# GOLT1B Vesicle transport protein GOT1B, Bos taurus [Q2YDE3]

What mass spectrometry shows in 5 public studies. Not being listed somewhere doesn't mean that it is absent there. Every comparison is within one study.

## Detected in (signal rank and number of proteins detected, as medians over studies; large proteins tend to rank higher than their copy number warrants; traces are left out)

  granulosa cells  #830 of 4100 (1 study)
  myoblasts  #900 of 4800 (1 study)
  cumulus cells  #680 of 2100 (1 study)
  submandibular gland  #980 of 3100 (1 study)
  kidney  #3300 of 5200 (1 study)